Title: Dmel\CG10375 – LD07883p, Drosophila melanogaster

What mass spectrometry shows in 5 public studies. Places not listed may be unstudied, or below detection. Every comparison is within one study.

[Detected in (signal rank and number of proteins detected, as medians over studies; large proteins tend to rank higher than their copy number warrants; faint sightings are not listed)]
prepupa — no. 3200 of 6900 (1 study)
S2R+ cells — no. 2600 of 4200 (1 study)
testis — no. 3500 of 5700 (1 study)
larva — no. 3300 of 5000 (1 study)

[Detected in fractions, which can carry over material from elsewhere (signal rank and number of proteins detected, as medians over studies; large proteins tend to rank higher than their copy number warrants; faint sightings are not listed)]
L2-4 cells, chromatin — no. 640 of 3400 (1 study)

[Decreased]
dissected guts of adult male Drosophila melanogaster | P. entomophila infection (6 h) vs uninfected | 1.7-fold (n=5)
dissected guts of adult male Drosophila melanogaster | P. entomophila infection (16 h) vs uninfected | 1.6-fold (n=5)
dissected guts of adult female Drosophila melanogaster | P. entomophila infection (16 h) vs uninfected | 1.9-fold (n=5)